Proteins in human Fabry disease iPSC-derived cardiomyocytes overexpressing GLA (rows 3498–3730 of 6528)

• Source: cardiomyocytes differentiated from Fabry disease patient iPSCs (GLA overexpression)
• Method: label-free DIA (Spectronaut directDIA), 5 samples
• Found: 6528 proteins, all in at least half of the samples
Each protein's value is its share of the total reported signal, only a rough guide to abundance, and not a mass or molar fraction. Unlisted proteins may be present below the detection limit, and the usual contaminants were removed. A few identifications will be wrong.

{"symbol": "CDKN2AIP", "name": "CDKN2A-interacting protein", "share (ppm)": 20}
{"symbol": "SMPD4", "name": "Sphingomyelin phosphodiesterase 4", "share (ppm)": 20}
{"symbol": "DTNA", "name": "Dystrobrevin alpha", "share (ppm)": 20}
{"symbol": "DIP2B", "name": "Disco-interacting protein 2 homolog B", "share (ppm)": 20}
{"symbol": "UBE3C", "name": "Ubiquitin-protein ligase E3C", "share (ppm)": 20}
{"symbol": "FN3KRP", "name": "Ketosamine-3-kinase", "share (ppm)": 20}
{"symbol": "GGT5", "name": "Glutathione hydrolase 5 proenzyme", "share (ppm)": 20}
{"symbol": "ATP6V0A1", "name": "V-type proton ATPase 116 kDa subunit a 1", "share (ppm)": 20}
{"symbol": "EPB41", "name": "Protein 4.1", "share (ppm)": 20}
{"symbol": "WIPF2", "name": "WAS/WASL-interacting protein family member 2", "share (ppm)": 20}
{"symbol": "ERG28", "name": "Ergosterol biosynthetic protein 28 homolog", "share (ppm)": 20}
{"symbol": "EIF1AD", "name": "Probable RNA-binding protein EIF1AD", "share (ppm)": 20}
{"symbol": "STAT5B", "name": "Signal transducer and activator of transcription 5B", "share (ppm)": 20}
{"symbol": "VTI1A", "name": "Vesicle transport through interaction with t-SNAREs homolog 1A", "share (ppm)": 20}
{"symbol": "SPATS2L", "name": "SPATS2-like protein", "share (ppm)": 20}
{"symbol": "TMEM87B", "name": "Transmembrane protein 87B", "share (ppm)": 20}
{"symbol": "NLRX1", "name": "NLR family member X1", "share (ppm)": 20}
{"symbol": "CHORDC1", "name": "Cysteine and histidine-rich domain-containing protein 1", "share (ppm)": 20}
{"symbol": "NCAPD2", "name": "Condensin complex subunit 1", "share (ppm)": 20}
{"symbol": "RDH13", "name": "Retinol dehydrogenase 13", "share (ppm)": 20}
{"symbol": "POLR2D", "name": "DNA-directed RNA polymerase II subunit RPB4", "share (ppm)": 20}
{"symbol": "CRNKL1", "name": "Crooked neck-like protein 1", "share (ppm)": 20}
{"symbol": "EXOC8", "name": "Exocyst complex component 8", "share (ppm)": 20}
{"symbol": "ABRAXAS2", "name": "BRISC complex subunit Abraxas 2", "share (ppm)": 20}
{"symbol": "POGLUT2", "name": "Protein O-glucosyltransferase 2", "share (ppm)": 20}
{"symbol": "NRM", "name": "Nurim", "share (ppm)": 20}
{"symbol": "SH3GLB2", "name": "Endophilin-B2", "share (ppm)": 20}
{"symbol": "DNAJC17", "name": "DnaJ homolog subfamily C member 17", "share (ppm)": 20}
{"symbol": "B3GAT3", "name": "Galactosylgalactosylxylosylprotein 3-beta-glucuronosyltransferase 3", "share (ppm)": 20}
{"symbol": "CDYL", "name": "Chromodomain Y-like protein", "share (ppm)": 20}
{"symbol": "TOR1B", "name": "Torsin-1B", "share (ppm)": 20}
{"symbol": "RAB34", "name": "Ras-related protein Rab-34", "share (ppm)": 20}
{"symbol": "DSC2", "name": "Desmocollin-2", "share (ppm)": 20}
{"symbol": "ASMTL", "name": "Probable bifunctional dTTP/UTP pyrophosphatase/methyltransferase protein", "share (ppm)": 20}
{"symbol": "SLC17A5", "name": "Sialin", "share (ppm)": 20}
{"symbol": "TRIAP1", "name": "TP53-regulated inhibitor of apoptosis 1", "share (ppm)": 20}
{"symbol": "RALA", "name": "Ras-related protein Ral-A", "share (ppm)": 20}
{"symbol": "RBM6", "name": "RNA-binding protein 6", "share (ppm)": 20}
{"symbol": "NPNT", "name": "Nephronectin", "share (ppm)": 20}
{"symbol": "SELENOT", "name": "Thioredoxin reductase-like selenoprotein T", "share (ppm)": 20}
{"symbol": "PRORP", "name": "Mitochondrial ribonuclease P catalytic subunit", "share (ppm)": 19}
{"symbol": "RBM7", "name": "RNA-binding protein 7", "share (ppm)": 19}
{"symbol": "SRPK2", "name": "SRSF protein kinase 2", "share (ppm)": 19}
{"symbol": "TP53RK", "name": "EKC/KEOPS complex subunit TP53RK", "share (ppm)": 19}
{"symbol": "ADGRA2", "name": "Adhesion G protein-coupled receptor A2", "share (ppm)": 19}
{"symbol": "UBQLN2", "name": "Ubiquilin-2", "share (ppm)": 19}
{"symbol": "ARMC6", "name": "Armadillo repeat-containing protein 6", "share (ppm)": 19}
{"symbol": "EXOC5", "name": "Exocyst complex component 5", "share (ppm)": 19}
{"symbol": "PIGT", "name": "GPI-anchor transamidase component PIGT", "share (ppm)": 19}
{"symbol": "RAB8A", "name": "Ras-related protein Rab-8A", "share (ppm)": 19}
{"symbol": "PDCL3", "name": "Phosducin-like protein 3", "share (ppm)": 19}
{"symbol": "MAN1A2", "name": "Mannosyl-oligosaccharide 1,2-alpha-mannosidase IB", "share (ppm)": 19}
{"symbol": "SLC25A46", "name": "Mitochondrial outer membrane protein SLC25A46", "share (ppm)": 19}
{"symbol": "GALT", "name": "Galactose-1-phosphate uridylyltransferase", "share (ppm)": 19}
{"symbol": "GMPR", "name": "GMP reductase 1", "share (ppm)": 19}
{"symbol": "TXNDC9", "name": "Thioredoxin domain-containing protein 9", "share (ppm)": 19}
{"symbol": "TPBG", "name": "Trophoblast glycoprotein", "share (ppm)": 19}
{"symbol": "CHSY1", "name": "Chondroitin sulfate synthase 1", "share (ppm)": 19}
{"symbol": "AAGAB", "name": "Alpha- and gamma-adaptin-binding protein p34", "share (ppm)": 19}
{"symbol": "BCS1L", "name": "Mitochondrial chaperone BCS1", "share (ppm)": 19}
{"symbol": "NRF1", "name": "Nuclear respiratory factor 1", "share (ppm)": 19}
{"symbol": "PARD6G", "name": "Partitioning defective 6 homolog gamma", "share (ppm)": 19}
{"symbol": "UBE2C", "name": "Ubiquitin-conjugating enzyme E2 C", "share (ppm)": 19}
{"symbol": "PPT1", "name": "Palmitoyl-protein thioesterase 1", "share (ppm)": 19}
{"symbol": "EPHX2", "name": "Bifunctional epoxide hydrolase 2", "share (ppm)": 19}
{"symbol": "MTFR1L", "name": "Mitochondrial fission regulator 1-like", "share (ppm)": 19}
{"symbol": "NUFIP2", "name": "FMR1-interacting protein NUFIP2", "share (ppm)": 19}
{"symbol": "DYNLT3", "name": "Dynein light chain Tctex-type 3", "share (ppm)": 19}
{"symbol": "GOLGA4", "name": "Golgin subfamily A member 4", "share (ppm)": 19}
{"symbol": "HOMER3", "name": "Homer protein homolog 3", "share (ppm)": 19}
{"symbol": "CCDC51", "name": "Mitochondrial potassium channel", "share (ppm)": 19}
{"symbol": "XRCC4", "name": "DNA repair protein XRCC4", "share (ppm)": 19}
{"symbol": "PRKG1", "name": "cGMP-dependent protein kinase 1", "share (ppm)": 19}
{"symbol": "SESN2", "name": "Sestrin-2", "share (ppm)": 19}
{"symbol": "CASP6", "name": "Caspase-6", "share (ppm)": 19}
{"symbol": "OSBPL10", "name": "Oxysterol-binding protein-related protein 10", "share (ppm)": 19}
{"symbol": "HIGD2A", "name": "HIG1 domain family member 2A, mitochondrial", "share (ppm)": 19}
{"symbol": "PWP2", "name": "Periodic tryptophan protein 2 homolog", "share (ppm)": 19}
{"symbol": "IRF2BP1", "name": "Interferon regulatory factor 2-binding protein 1", "share (ppm)": 19}
{"symbol": "COG7", "name": "Conserved oligomeric Golgi complex subunit 7", "share (ppm)": 19}
{"symbol": "THUMPD3", "name": "tRNA (guanine(6)-N(2))-methyltransferase THUMP3", "share (ppm)": 19}
{"symbol": "WDR19", "name": "WD repeat-containing protein 19", "share (ppm)": 19}
{"symbol": "VIPAS39", "name": "Spermatogenesis-defective protein 39 homolog", "share (ppm)": 19}
{"symbol": "LPCAT1", "name": "Lysophosphatidylcholine acyltransferase 1", "share (ppm)": 19}
{"symbol": "HYI", "name": "Putative hydroxypyruvate isomerase", "share (ppm)": 19}
{"symbol": "POLDIP3", "name": "Polymerase delta-interacting protein 3", "share (ppm)": 19}
{"symbol": "GPN1", "name": "GPN-loop GTPase 1", "share (ppm)": 19}
{"symbol": "ACAD10", "name": "Acyl-CoA dehydrogenase family member 10", "share (ppm)": 19}
{"symbol": "SDR39U1", "name": "Epimerase family protein SDR39U1", "share (ppm)": 19}
{"symbol": "DGAT1", "name": "Diacylglycerol O-acyltransferase 1", "share (ppm)": 19}
{"symbol": "CERT1", "name": "Ceramide transfer protein", "share (ppm)": 19}
{"symbol": "TAX1BP1", "name": "Tax1-binding protein 1", "share (ppm)": 19}
{"symbol": "LCMT1", "name": "Leucine carboxyl methyltransferase 1", "share (ppm)": 19}
{"symbol": "HBS1L", "name": "HBS1-like protein", "share (ppm)": 19}
{"symbol": "GNPDA2", "name": "Glucosamine-6-phosphate deaminase 2", "share (ppm)": 19}
{"symbol": "ELMO2", "name": "Engulfment and cell motility protein 2", "share (ppm)": 19}
{"symbol": "AHNAK2", "name": "Protein AHNAK2", "share (ppm)": 19}
{"symbol": "AAMP", "name": "Angio-associated migratory cell protein", "share (ppm)": 19}
{"symbol": "EFNB1", "name": "Ephrin-B1", "share (ppm)": 19}
{"symbol": "TPD52", "name": "Tumor protein D52", "share (ppm)": 19}
{"symbol": "OXA1L", "name": "Mitochondrial inner membrane protein OXA1L", "share (ppm)": 19}
{"symbol": "MRPL18", "name": "Large ribosomal subunit protein uL18m", "share (ppm)": 19}
{"symbol": "NXF1", "name": "Nuclear RNA export factor 1", "share (ppm)": 19}
{"symbol": "TP53BP2", "name": "Apoptosis-stimulating of p53 protein 2", "share (ppm)": 19}
{"symbol": "NUP210", "name": "Nuclear pore membrane glycoprotein 210", "share (ppm)": 19}
{"symbol": "DUOXA2", "name": "Dual oxidase maturation factor 2", "share (ppm)": 19}
{"symbol": "ROR2", "name": "Tyrosine-protein kinase transmembrane receptor ROR2", "share (ppm)": 19}
{"symbol": "ARL6IP6", "name": "ADP-ribosylation factor-like protein 6-interacting protein 6", "share (ppm)": 19}
{"symbol": "CYP20A1", "name": "Cytochrome P450 20A1", "share (ppm)": 19}
{"symbol": "STRA6", "name": "Receptor for retinol uptake STRA6", "share (ppm)": 19}
{"symbol": "XPR1", "name": "Solute carrier family 53 member 1", "share (ppm)": 19}
{"symbol": "UBP1", "name": "Upstream-binding protein 1", "share (ppm)": 19}
{"symbol": "CEP97", "name": "Centrosomal protein of 97 kDa", "share (ppm)": 19}
{"symbol": "DPP9", "name": "Dipeptidyl peptidase 9", "share (ppm)": 19}
{"symbol": "GTF2E2", "name": "Transcription initiation factor IIE subunit beta", "share (ppm)": 19}
{"symbol": "PRKAB1", "name": "5'-AMP-activated protein kinase subunit beta-1", "share (ppm)": 19}
{"symbol": "CERS2", "name": "Ceramide synthase 2", "share (ppm)": 19}
{"symbol": "POLR1C", "name": "DNA-directed RNA polymerases I and III subunit RPAC1", "share (ppm)": 19}
{"symbol": "DNAJB6", "name": "DnaJ homolog subfamily B member 6", "share (ppm)": 19}
{"symbol": "MRPS33", "name": "Small ribosomal subunit protein mS33", "share (ppm)": 19}
{"symbol": "PKN1", "name": "Serine/threonine-protein kinase N1", "share (ppm)": 19}
{"symbol": "DCAF6", "name": "DDB1- and CUL4-associated factor 6", "share (ppm)": 19}
{"symbol": "COG1", "name": "Conserved oligomeric Golgi complex subunit 1", "share (ppm)": 19}
{"symbol": "NCBP2", "name": "Nuclear cap-binding protein subunit 2", "share (ppm)": 19}
{"symbol": "EPB41L1", "name": "Band 4.1-like protein 1", "share (ppm)": 19}
{"symbol": "FTSJ1", "name": "tRNA (cytidine(32)/guanosine(34)-2'-O)-methyltransferase", "share (ppm)": 19}
{"symbol": "MAN2A1", "name": "Alpha-mannosidase 2", "share (ppm)": 19}
{"symbol": "SLTM", "name": "SAFB-like transcription modulator", "share (ppm)": 19}
{"symbol": "OTULIN", "name": "Ubiquitin thioesterase otulin", "share (ppm)": 19}
{"symbol": "POLR2G", "name": "DNA-directed RNA polymerase II subunit RPB7", "share (ppm)": 19}
{"symbol": "RPAP3", "name": "RNA polymerase II-associated protein 3", "share (ppm)": 19}
{"symbol": "RNF2", "name": "E3 ubiquitin-protein ligase RING2", "share (ppm)": 19}
{"symbol": "CHAMP1", "name": "Chromosome alignment-maintaining phosphoprotein 1", "share (ppm)": 19}
{"symbol": "FUNDC2", "name": "FUN14 domain-containing protein 2", "share (ppm)": 19}
{"symbol": "FAM114A2", "name": "Protein FAM114A2", "share (ppm)": 19}
{"symbol": "PTPN12", "name": "Tyrosine-protein phosphatase non-receptor type 12", "share (ppm)": 19}
{"symbol": "DENND5B", "name": "DENN domain-containing protein 5B", "share (ppm)": 18}
{"symbol": "RDH14", "name": "Retinol dehydrogenase 14", "share (ppm)": 18}
{"symbol": "DHX16", "name": "Pre-mRNA-splicing factor ATP-dependent RNA helicase DHX16", "share (ppm)": 18}
{"symbol": "SCLY", "name": "Selenocysteine lyase", "share (ppm)": 18}
{"symbol": "WLS", "name": "Protein wntless homolog", "share (ppm)": 18}
{"symbol": "RALBP1", "name": "RalA-binding protein 1", "share (ppm)": 18}
{"symbol": "RBM15", "name": "RNA-binding protein 15", "share (ppm)": 18}
{"symbol": "ZC3H7A", "name": "Zinc finger CCCH domain-containing protein 7A", "share (ppm)": 18}
{"symbol": "CYFIP2", "name": "Cytoplasmic FMR1-interacting protein 2", "share (ppm)": 18}
{"symbol": "HEATR1", "name": "HEAT repeat-containing protein 1", "share (ppm)": 18}
{"symbol": "ARIH2", "name": "E3 ubiquitin-protein ligase ARIH2", "share (ppm)": 18}
{"symbol": "RTN2", "name": "Reticulon-2", "share (ppm)": 18}
{"symbol": "STAG2", "name": "Cohesin subunit SA-2", "share (ppm)": 18}
{"symbol": "DDX47", "name": "Probable ATP-dependent RNA helicase DDX47", "share (ppm)": 18}
{"symbol": "CAVIN4", "name": "Caveolae-associated protein 4", "share (ppm)": 18}
{"symbol": "CHCHD6", "name": "MICOS complex subunit MIC25", "share (ppm)": 18}
{"symbol": "ARHGAP28", "name": "Rho GTPase-activating protein 28", "share (ppm)": 18}
{"symbol": "ARG2", "name": "Arginase-2, mitochondrial", "share (ppm)": 18}
{"symbol": "SLC39A14", "name": "Metal cation symporter ZIP14", "share (ppm)": 18}
{"symbol": "CHKB", "name": "Choline/ethanolamine kinase", "share (ppm)": 18}
{"symbol": "ADPGK", "name": "ADP-dependent glucokinase", "share (ppm)": 18}
{"symbol": "U2SURP", "name": "U2 snRNP-associated SURP motif-containing protein", "share (ppm)": 18}
{"symbol": "DDI2", "name": "Protein DDI1 homolog 2", "share (ppm)": 18}
{"symbol": "DCP1A", "name": "mRNA-decapping enzyme 1A", "share (ppm)": 18}
{"symbol": "MRPL27", "name": "Large ribosomal subunit protein bL27m", "share (ppm)": 18}
{"symbol": "TRIO", "name": "Triple functional domain protein", "share (ppm)": 18}
{"symbol": "VRK2", "name": "Serine/threonine-protein kinase VRK2", "share (ppm)": 18}
{"symbol": "HTT", "name": "Huntingtin", "share (ppm)": 18}
{"symbol": "BICD2", "name": "Protein bicaudal D homolog 2", "share (ppm)": 18}
{"symbol": "FNTB", "name": "Protein farnesyltransferase subunit beta", "share (ppm)": 18}
{"symbol": "FARS2", "name": "Phenylalanine--tRNA ligase, mitochondrial", "share (ppm)": 18}
{"symbol": "YTHDC1", "name": "YTH domain-containing protein 1", "share (ppm)": 18}
{"symbol": "CLPP", "name": "ATP-dependent Clp protease proteolytic subunit, mitochondrial", "share (ppm)": 18}
{"symbol": "SEC11C", "name": "Signal peptidase complex catalytic subunit SEC11C", "share (ppm)": 18}
{"symbol": "CDK12", "name": "Cyclin-dependent kinase 12", "share (ppm)": 18}
{"symbol": "GSTA4", "name": "Glutathione S-transferase A4", "share (ppm)": 18}
{"symbol": "PLRG1", "name": "Pleiotropic regulator 1", "share (ppm)": 18}
{"symbol": "DVL3", "name": "Segment polarity protein dishevelled homolog DVL-3", "share (ppm)": 18}
{"symbol": "FAF1", "name": "FAS-associated factor 1", "share (ppm)": 18}
{"symbol": "PARN", "name": "Poly(A)-specific ribonuclease PARN", "share (ppm)": 18}
{"symbol": "MRPL20", "name": "Large ribosomal subunit protein bL20m", "share (ppm)": 18}
{"symbol": "TRPT1", "name": "tRNA 2'-phosphotransferase 1", "share (ppm)": 18}
{"symbol": "ARID3A", "name": "AT-rich interactive domain-containing protein 3A", "share (ppm)": 18}
{"symbol": "KDELR1", "name": "ER lumen protein-retaining receptor 1", "share (ppm)": 18}
{"symbol": "MRPL54", "name": "Large ribosomal subunit protein mL54", "share (ppm)": 18}
{"symbol": "SLC35E1", "name": "Solute carrier family 35 member E1", "share (ppm)": 18}
{"symbol": "RRP9", "name": "U3 small nucleolar RNA-interacting protein 2", "share (ppm)": 18}
{"symbol": "NDUFAF1", "name": "Complex I intermediate-associated protein 30, mitochondrial", "share (ppm)": 18}
{"symbol": "RABL3", "name": "Rab-like protein 3", "share (ppm)": 18}
{"symbol": "HMBS", "name": "Porphobilinogen deaminase", "share (ppm)": 18}
{"symbol": "WNK1", "name": "Serine/threonine-protein kinase WNK1", "share (ppm)": 18}
{"symbol": "COMMD6", "name": "COMM domain-containing protein 6", "share (ppm)": 18}
{"symbol": "TRMT6", "name": "tRNA (adenine(58)-N(1))-methyltransferase non-catalytic subunit TRM6", "share (ppm)": 18}
{"symbol": "ZMYM2", "name": "Zinc finger MYM-type protein 2", "share (ppm)": 18}
{"symbol": "MAD2L1", "name": "Mitotic spindle assembly checkpoint protein MAD2A", "share (ppm)": 18}
{"symbol": "JMJD6", "name": "Bifunctional arginine demethylase and lysyl-hydroxylase JMJD6", "share (ppm)": 18}
{"symbol": "SWAP70", "name": "Switch-associated protein 70", "share (ppm)": 18}
{"symbol": "WDR45B", "name": "WD repeat domain phosphoinositide-interacting protein 3", "share (ppm)": 18}
{"symbol": "POLR2H", "name": "DNA-directed RNA polymerases I, II, and III subunit RPABC3", "share (ppm)": 18}
{"symbol": "S1PR1", "name": "Sphingosine 1-phosphate receptor 1", "share (ppm)": 18}
{"symbol": "PSMG1", "name": "Proteasome assembly chaperone 1", "share (ppm)": 18}
{"symbol": "DGKA", "name": "Diacylglycerol kinase alpha", "share (ppm)": 18}
{"symbol": "CLCN3", "name": "H(+)/Cl(-) exchange transporter 3", "share (ppm)": 18}
{"symbol": "ALPK3", "name": "Alpha-protein kinase 3", "share (ppm)": 18}
{"symbol": "UQCC1", "name": "Ubiquinol-cytochrome c reductase complex assembly factor 1", "share (ppm)": 18}
{"symbol": "PDS5B", "name": "Sister chromatid cohesion protein PDS5 homolog B", "share (ppm)": 18}
{"symbol": "ADRM1", "name": "Proteasomal ubiquitin receptor ADRM1", "share (ppm)": 18}
{"symbol": "SIRT2", "name": "NAD-dependent protein deacetylase sirtuin-2", "share (ppm)": 18}
{"symbol": "CASQ2", "name": "Calsequestrin-2", "share (ppm)": 18}
{"symbol": "FAM50A", "name": "Protein FAM50A", "share (ppm)": 18}
{"symbol": "TMA16", "name": "Translation machinery-associated protein 16", "share (ppm)": 18}
{"symbol": "STXBP1", "name": "Syntaxin-binding protein 1", "share (ppm)": 18}
{"symbol": "CASP7", "name": "Caspase-7", "share (ppm)": 18}
{"symbol": "PIP4K2C", "name": "Phosphatidylinositol 5-phosphate 4-kinase type-2 gamma", "share (ppm)": 18}
{"symbol": "PWP1", "name": "Periodic tryptophan protein 1 homolog", "share (ppm)": 18}
{"symbol": "LOXL1", "name": "Lysyl oxidase homolog 1", "share (ppm)": 18}
{"symbol": "USP8", "name": "Ubiquitin carboxyl-terminal hydrolase 8", "share (ppm)": 18}
{"symbol": "GORASP1", "name": "Golgi reassembly-stacking protein 1", "share (ppm)": 18}
{"symbol": "RHBDD2", "name": "Rhomboid domain-containing protein 2", "share (ppm)": 18}
{"symbol": "UBXN6", "name": "UBX domain-containing protein 6", "share (ppm)": 18}
{"symbol": "AGO1", "name": "Protein argonaute-1", "share (ppm)": 18}
{"symbol": "ADCY5", "name": "Adenylate cyclase type 5", "share (ppm)": 18}
{"symbol": "HECTD3", "name": "E3 ubiquitin-protein ligase HECTD3", "share (ppm)": 18}
{"symbol": "NHLRC3", "name": "NHL repeat-containing protein 3", "share (ppm)": 18}
{"symbol": "SCAMP1", "name": "Secretory carrier-associated membrane protein 1", "share (ppm)": 18}
{"symbol": "COMMD8", "name": "COMM domain-containing protein 8", "share (ppm)": 18}
{"symbol": "MTA1", "name": "Metastasis-associated protein MTA1", "share (ppm)": 18}
{"symbol": "NOC3L", "name": "Nucleolar complex protein 3 homolog", "share (ppm)": 18}
{"symbol": "TRMT5", "name": "tRNA (guanine(37)-N(1))-methyltransferase", "share (ppm)": 18}
{"symbol": "SLC9A6", "name": "Sodium/hydrogen exchanger 6", "share (ppm)": 18}
{"symbol": "EMC2", "name": "ER membrane protein complex subunit 2", "share (ppm)": 18}
{"symbol": "PRPF38A", "name": "Pre-mRNA-splicing factor 38A", "share (ppm)": 18}
{"symbol": "RUFY3", "name": "Protein RUFY3", "share (ppm)": 18}
{"symbol": "GSTZ1", "name": "Isoform of O43708, Maleylacetoacetate isomerase", "share (ppm)": 18}
{"symbol": "BPNT1", "name": "3'(2'),5'-bisphosphate nucleotidase 1", "share (ppm)": 18}
{"symbol": "WDR44", "name": "WD repeat-containing protein 44", "share (ppm)": 18}
{"symbol": "NCAPG", "name": "Condensin complex subunit 3", "share (ppm)": 18}